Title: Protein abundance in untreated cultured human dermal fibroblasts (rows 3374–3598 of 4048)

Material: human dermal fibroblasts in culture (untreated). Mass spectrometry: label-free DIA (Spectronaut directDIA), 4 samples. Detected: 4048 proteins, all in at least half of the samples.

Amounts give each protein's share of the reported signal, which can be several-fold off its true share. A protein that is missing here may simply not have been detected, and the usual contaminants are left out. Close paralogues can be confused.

Gene,Accession,Protein,Share (ppm)
TSR2,Q969E8,Pre-rRNA-processing protein TSR2 homolog,14
SLC25A1,P53007,"Tricarboxylate transport protein, mitochondrial",14
PBX1,P40424,Pre-B-cell leukemia transcription factor 1,14
UTP15,Q8TED0,U3 small nucleolar RNA-associated protein 15 homolog,14
AP1M1,Q9BXS5,AP-1 complex subunit mu-1,14
ADNP,Q9H2P0,Activity-dependent neuroprotector homeobox protein,14
CUL4A,Q13619,Cullin-4A,14
NDUFA13,Q9P0J0,NADH dehydrogenase [ubiquinone] 1 alpha subcomplex subunit 13,14
BOD1L1,Q8NFC6,Biorientation of chromosomes in cell division protein 1-like 1,14
NFAT5,O94916,Nuclear factor of activated T-cells 5,14
IQGAP3,Q86VI3,Ras GTPase-activating-like protein IQGAP3,14
ANLN,Q9NQW6,Anillin,14
IFNGR1,P15260,Interferon gamma receptor 1,14
LPGAT1,Q92604,Acyl-CoA:lysophosphatidylglycerol acyltransferase 1,14
CRADD,P78560,Death domain-containing protein CRADD,13
TKFC,Q3LXA3,Triokinase/FMN cyclase,13
PAF1,Q8N7H5,RNA polymerase II-associated factor 1 homolog,13
TNFAIP2,Q03169,Tumor necrosis factor alpha-induced protein 2,13
ATP2C1,P98194,Calcium-transporting ATPase type 2C member 1,13
KIF11,P52732,Kinesin-like protein KIF11,13
CRAT,P43155,Carnitine O-acetyltransferase,13
XRCC4,Q13426,DNA repair protein XRCC4,13
ATP5MK,Q96IX5,"ATP synthase F(0) complex subunit k, mitochondrial",13
TRAF2,Q12933,TNF receptor-associated factor 2,13
AKT2,P31751,RAC-beta serine/threonine-protein kinase,13
MPDU1,O75352,Mannose-P-dolichol utilization defect 1 protein,13
ATXN10,Q9UBB4,Ataxin-10,13
TBC1D17,Q9HA65,TBC1 domain family member 17,13
SLC38A10,Q9HBR0,Solute carrier family 38 member 10,13
GINS3,Q9BRX5,DNA replication complex GINS protein PSF3,13
SKIC8,Q9GZS3,Superkiller complex protein 8,13
COPS7B,Q9H9Q2,COP9 signalosome complex subunit 7b,13
BAG5,Q9UL15,BAG family molecular chaperone regulator 5,13
U2SURP,O15042,U2 snRNP-associated SURP motif-containing protein,13
MAGED1,Q9Y5V3,Melanoma-associated antigen D1,13
WDR55,Q9H6Y2,WD repeat-containing protein 55,13
MAP2K3,P46734,Dual specificity mitogen-activated protein kinase kinase 3,13
RING1,Q06587,E3 ubiquitin-protein ligase RING1,13
SIPA1L1,O43166,Signal-induced proliferation-associated 1-like protein 1,13
TBCD,A0A804HHW7,Tubulin-specific chaperone D,13
CP,P00450,Ceruloplasmin,13
PBK,Q96KB5,Lymphokine-activated killer T-cell-originated protein kinase,13
NSL1,Q96IY1,Kinetochore-associated protein NSL1 homolog,13
PLIN2,Q99541,Perilipin-2,13
NFATC2IP,Q8NCF5,NFATC2-interacting protein,13
UCHL5,Q9Y5K5,Ubiquitin carboxyl-terminal hydrolase isozyme L5,13
TNFRSF10B,O14763,Tumor necrosis factor receptor superfamily member 10B,13
LEO1,Q8WVC0,RNA polymerase-associated protein LEO1,13
ALDH6A1,Q02252,"Methylmalonate-semialdehyde/malonate-semialdehyde dehydrogenase [acylating], mitochondrial",13
CHMP1B,Q7LBR1,Charged multivesicular body protein 1b,13
RPF2,Q9H7B2,Ribosome production factor 2 homolog,13
SS18,Q15532,Protein SSXT,13
CLUH,A0A494C0R8,Clustered mitochondria protein homolog,13
CSNK2A1,P68400,Casein kinase II subunit alpha,13
AK4,P27144,"Adenylate kinase 4, mitochondrial",13
PTPN13,Q12923,Tyrosine-protein phosphatase non-receptor type 13,13
KIF3A,Q9Y496,Kinesin-like protein KIF3A,13
AHDC1,Q5TGY3,Transcription factor Gibbin,13
OSBPL9,Q96SU4,Oxysterol-binding protein-related protein 9,13
TBC1D4,O60343,TBC1 domain family member 4,13
DHCR7,Q9UBM7,7-dehydrocholesterol reductase,13
NDUFS8,O00217,"NADH dehydrogenase [ubiquinone] iron-sulfur protein 8, mitochondrial",13
PSMB3,P49720,Proteasome subunit beta type-3,13
KYAT3,Q6YP21,Kynurenine--oxoglutarate transaminase 3,13
RTF2,Q9BY42,Replication termination factor 2,13
NCAPD2,Q15021,Condensin complex subunit 1,13
LRSAM1,Q6UWE0,E3 ubiquitin-protein ligase LRSAM1,13
BAZ1A,Q9NRL2,Bromodomain adjacent to zinc finger domain protein 1A,13
HECW2,Q9P2P5,E3 ubiquitin-protein ligase HECW2,13
PNP,P00491,Purine nucleoside phosphorylase,13
CPEB4,Q17RY0,Cytoplasmic polyadenylation element-binding protein 4,13
RDH11,Q8TC12,Retinol dehydrogenase 11,13
UMPS,P11172,Uridine 5'-monophosphate synthase,13
GALE,Q14376,UDP-glucose 4-epimerase,13
PLCG1,P19174,"1-phosphatidylinositol 4,5-bisphosphate phosphodiesterase gamma-1",13
GTF2E2,P29084,Transcription initiation factor IIE subunit beta,13
ATP13A1,Q9HD20,Endoplasmic reticulum transmembrane helix translocase,13
RPA2,P15927,Replication protein A 32 kDa subunit,13
HTRA1,Q92743,Serine protease HTRA1,12
MAN2A1,Q16706,Alpha-mannosidase 2,12
RBM5,P52756,RNA-binding protein 5,12
UTP6,Q9NYH9,U3 small nucleolar RNA-associated protein 6 homolog,12
CCDC90B,E9PKQ5,Coiled-coil domain containing 90B,12
ZGPAT,Q8N5A5,Zinc finger CCCH-type with G patch domain-containing protein,12
NEDD4,P46934,E3 ubiquitin-protein ligase NEDD4,12
CYP51A1,Q16850,Lanosterol 14-alpha demethylase,12
AAGAB,Q6PD74,Alpha- and gamma-adaptin-binding protein p34,12
SERINC1,Q9NRX5,Serine incorporator 1,12
WDHD1,O75717,WD repeat and HMG-box DNA-binding protein 1,12
MVB12A,Q96EY5,Multivesicular body subunit 12A,12
ALG9,Q9H6U8,"Alpha-1,2-mannosyltransferase ALG9",12
WAC,Q9BTA9,WW domain-containing adapter protein with coiled-coil,12
PARP14,Q460N5,Protein mono-ADP-ribosyltransferase PARP14,12
DNTTIP2,Q5QJE6,Deoxynucleotidyltransferase terminal-interacting protein 2,12
PRPSAP2,O60256,Phosphoribosyl pyrophosphate synthase-associated protein 2,12
C1orf174,Q8IYL3,UPF0688 protein C1orf174,12
RGN,Q15493,Regucalcin,12
BABAM2,Q9NXR7,BRISC and BRCA1-A complex member 2,12
NMNAT1,Q9HAN9,Nicotinamide/nicotinic acid mononucleotide adenylyltransferase 1,12
PMM1,Q92871,Phosphomannomutase 1,12
GBF1,Q92538,Golgi-specific brefeldin A-resistance guanine nucleotide exchange factor 1,12
CHCHD4,Q8N4Q1,Mitochondrial intermembrane space import and assembly protein 40,12
ALKBH5,Q6P6C2,RNA demethylase ALKBH5,12
F10,P00742,Coagulation factor X,12
EXOC8,Q8IYI6,Exocyst complex component 8,12
UBL5,Q9BZL1,Ubiquitin-like protein 5,12
CCDC12,Q8WUD4,Coiled-coil domain-containing protein 12,12
TOX4,O94842,TOX high mobility group box family member 4,12
GOLM1,Q8NBJ4,Golgi membrane protein 1,12
SPECC1,Q5M775,Cytospin-B,12
THOC2,Q8NI27,THO complex subunit 2,12
COMMD1,Q8N668,COMM domain-containing protein 1,12
LDLR,P01130,Low-density lipoprotein receptor,12
PIGS,A0A994J550,Phosphatidylinositol glycan anchor biosynthesis class S,12
ABL1,P00519,Tyrosine-protein kinase ABL1,12
AFTPH,Q6ULP2,Aftiphilin,12
VPS33B,Q9H267,Vacuolar protein sorting-associated protein 33B,12
FECH,P22830,"Ferrochelatase, mitochondrial",12
CDC42BPA,Q5VT25,Serine/threonine-protein kinase MRCK alpha,12
TNFRSF11B,O00300,Tumor necrosis factor receptor superfamily member 11B,12
RBKS,Q9H477,Ribokinase,12
PDCL3,Q9H2J4,Phosducin-like protein 3,12
ZC3H7B,Q9UGR2,Zinc finger CCCH domain-containing protein 7B,12
CSF1,P09603,Macrophage colony-stimulating factor 1,12
AP3M2,P53677,AP-3 complex subunit mu-2,12
IFIT1,P09914,Antiviral innate immune response effector IFIT1,12
SCYL1,Q96KG9,N-terminal kinase-like protein,12
SH2D4A,Q9H788,SH2 domain-containing protein 4A,12
MEIS1,O00470,Homeobox protein Meis1,12
HEATR1,Q9H583,HEAT repeat-containing protein 1,12
MBD3,O95983,Methyl-CpG-binding domain protein 3,12
CUSTOS,Q96C57,Protein CUSTOS,12
ATRX,P46100,Transcriptional regulator ATRX,12
MRPS27,Q92552,Small ribosomal subunit protein mS27,12
MPHOSPH8,Q99549,M-phase phosphoprotein 8,12
EML2,O95834,Echinoderm microtubule-associated protein-like 2,11
DCAF7,P61962,DDB1- and CUL4-associated factor 7,11
CWC27,Q6UX04,Spliceosome-associated protein CWC27 homolog,11
WDR47,O94967,WD repeat-containing protein 47,11
XPO7,Q9UIA9,Exportin-7,11
RACGAP1,Q9H0H5,Rac GTPase-activating protein 1,11
ERAP1,Q9NZ08,Endoplasmic reticulum aminopeptidase 1,11
GPN1,Q9HCN4,GPN-loop GTPase 1,11
EDC3,Q96F86,Enhancer of mRNA-decapping protein 3,11
PTPN14,Q15678,Tyrosine-protein phosphatase non-receptor type 14,11
NUP107,P57740,Nuclear pore complex protein Nup107,11
CRNKL1,Q9BZJ0,Crooked neck-like protein 1,11
PELO,Q9BRX2,Protein pelota homolog,11
HCLS1,P14317,Hematopoietic lineage cell-specific protein,11
PREP,P48147,Prolyl endopeptidase,11
ERCC6L,Q2NKX8,DNA excision repair protein ERCC-6-like,11
CRYZL1,O95825,Quinone oxidoreductase-like protein 1,11
MSH6,P52701,DNA mismatch repair protein Msh6,11
SYNJ1,O43426,Synaptojanin-1,11
CTBP2,P56545,C-terminal-binding protein 2,11
BPTF,Q12830,Nucleosome-remodeling factor subunit BPTF,11
PPP4R1,Q8TF05,Serine/threonine-protein phosphatase 4 regulatory subunit 1,11
ATL2,Q8NHH9,Atlastin-2,11
UTP20,O75691,Small subunit processome component 20 homolog,11
MCM7,P33993,DNA replication licensing factor MCM7,11
CISD1,Q9NZ45,CDGSH iron-sulfur domain-containing protein 1,11
TERF2IP,Q9NYB0,Telomeric repeat-binding factor 2-interacting protein 1,11
FCGRT,P55899,IgG receptor FcRn large subunit p51,11
DDX39A,O00148,ATP-dependent RNA helicase DDX39A,11
SLC35A4,L0R6Q1,SLC35A4 upstream open reading frame protein,11
IPO4,Q8TEX9,Importin-4,11
C6orf47,O95873,Uncharacterized protein C6orf47,11
ECSIT,Q9BQ95,"Evolutionarily conserved signaling intermediate in Toll pathway, mitochondrial",11
THUMPD1,Q9NXG2,THUMP domain-containing protein 1,11
DSP,P15924,Desmoplakin,11
NUDT1,P36639,Oxidized purine nucleoside triphosphate hydrolase,11
TDRD3,Q9H7E2,Tudor domain-containing protein 3,11
CCDC80,Q76M96,Coiled-coil domain-containing protein 80,11
AFF4,Q9UHB7,AF4/FMR2 family member 4,11
VAV2,P52735,Guanine nucleotide exchange factor VAV2,11
HMG20A,Q9NP66,High mobility group protein 20A,11
STX10,O60499,Syntaxin-10,11
DCTD,P32321,Deoxycytidylate deaminase,11
MORF4L1,Q9UBU8,Mortality factor 4-like protein 1,11
SRGAP2,O75044,SLIT-ROBO Rho GTPase-activating protein 2,11
GSK3B,P49841,Glycogen synthase kinase-3 beta,11
CEP41,Q9BYV8,Centrosomal protein of 41 kDa,11
ANKRD13A,Q8IZ07,Ankyrin repeat domain-containing protein 13A,11
WDR81,Q562E7,WD repeat-containing protein 81,11
CHCHD6,Q9BRQ6,MICOS complex subunit MIC25,11
STK4,Q13043,Serine/threonine-protein kinase 4,11
TOR1B,O14657,Torsin-1B,11
LARP7,Q4G0J3,La-related protein 7,11
TACC3,Q9Y6A5,Transforming acidic coiled-coil-containing protein 3,11
WDFY1,Q8IWB7,WD repeat and FYVE domain-containing protein 1,11
CCNY,Q8ND76,Cyclin-Y,11
SRC,P12931,Proto-oncogene tyrosine-protein kinase Src,11
BRIX1,Q8TDN6,Ribosome biogenesis protein BRX1 homolog,11
THOC7,Q6I9Y2,THO complex subunit 7,11
NMES1,Q9C002,Normal mucosa of esophagus-specific gene 1 protein,11
IFT20,Q8IY31,Intraflagellar transport protein 20 homolog,11
P3H4,Q92791,Endoplasmic reticulum protein SC65,11
TRA2A,Q13595,Transformer-2 protein homolog alpha,11
MCMBP,Q9BTE3,Mini-chromosome maintenance complex-binding protein,11
FAR1,Q8WVX9,Fatty acyl-CoA reductase 1,11
RPAP1,Q9BWH6,RNA polymerase II-associated protein 1,11
CYTH3,O43739,Cytohesin-3,11
GAMT,Q14353,Guanidinoacetate N-methyltransferase,11
COG7,P83436,Conserved oligomeric Golgi complex subunit 7,11
PXDN,Q92626,Peroxidasin homolog,11
PDS5A,Q29RF7,Sister chromatid cohesion protein PDS5 homolog A,11
NAA15,Q9BXJ9,"N-alpha-acetyltransferase 15, NatA auxiliary subunit",11
NOL3,O60936,Nucleolar protein 3,10
ENOPH1,Q9UHY7,Enolase-phosphatase E1,10
EAPP,Q56P03,E2F-associated phosphoprotein,10
C9orf78,Q9NZ63,Splicing factor C9orf78,10
CAMK2G,Q13555,Calcium/calmodulin-dependent protein kinase type II subunit gamma,10
MTX1,Q13505,Metaxin-1,10
ATF6,P18850,Cyclic AMP-dependent transcription factor ATF-6 alpha,10
NCS1,P62166,Neuronal calcium sensor 1,10
BIRC6,Q9NR09,Dual E2 ubiquitin-conjugating enzyme/E3 ubiquitin-protein ligase BIRC6,10
NAA40,Q86UY6,N-alpha-acetyltransferase 40,10
CASK,O14936,Peripheral plasma membrane protein CASK,10
VRK1,A0A7P0T824,Serine/threonine-protein kinase VRK1,10
CIC,Q96RK0,Protein capicua homolog,10
CKS2,P33552,Cyclin-dependent kinases regulatory subunit 2,10
MINDY3,Q9H8M7,Ubiquitin carboxyl-terminal hydrolase MINDY-3,10
STAU2,Q9NUL3,Double-stranded RNA-binding protein Staufen homolog 2,10
WWTR1,Q9GZV5,WW domain-containing transcription regulator protein 1,10
CIAO1,O76071,Probable cytosolic iron-sulfur protein assembly protein CIAO1,10